**Sus scrofa TRAPPC11 Trafficking protein particle complex subunit 11**

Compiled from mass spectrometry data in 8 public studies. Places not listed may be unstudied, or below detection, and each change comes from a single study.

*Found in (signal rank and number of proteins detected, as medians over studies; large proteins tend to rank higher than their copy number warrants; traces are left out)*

  distal colon | no. 2000 of 3200 (1 study)
  granulosa cells | no. 2500 of 4300 (1 study)
  proximal colon | no. 2200 of 3500 (1 study)
  cerebral cortex | no. 2600 of 4600 (1 study)
  left ventricle | no. 3200 of 5000 (1 study)
  right ventricle | no. 3300 of 5000 (1 study)
  pancreatic ductal organoids | no. 4300 of 8300 (1 study)
  right atrium | no. 3400 of 5200 (1 study)
  left atrium | no. 3500 of 5200 (1 study)
  anterior pituitary cells | no. 4000 of 6400 (1 study)
  pancreas | no. 4300 of 6900 (1 study)

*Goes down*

  longissimus dorsi muscle of small-body Lijiang pigs | 6 months vs 0 months old, small-body Lijiang pigs | 3.6× (n=3)